## Rhizobium favelukesii yggE, 26 kDa periplasmic immunogenic protein

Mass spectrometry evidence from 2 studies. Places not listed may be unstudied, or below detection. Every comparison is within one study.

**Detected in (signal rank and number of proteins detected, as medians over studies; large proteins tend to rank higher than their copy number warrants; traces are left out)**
* cultured cells | #210 of 3300 (1 study)

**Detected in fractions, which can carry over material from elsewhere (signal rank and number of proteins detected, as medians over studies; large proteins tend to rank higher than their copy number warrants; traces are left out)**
* cultured cells, culture medium | #71 of 1000 (1 study)
* cultured cells, cytosol | #360 of 1800 (1 study)